Proteasome subunit beta (APZ42_026380), Daphnia magna

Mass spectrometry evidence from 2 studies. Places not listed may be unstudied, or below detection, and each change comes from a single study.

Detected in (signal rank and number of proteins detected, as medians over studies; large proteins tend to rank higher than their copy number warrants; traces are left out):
  gut | no. 620 of 5000 (1 study)
  whole organism | no. 590 of 2300 (1 study)
  whole body | no. 1900 of 4400 (1 study)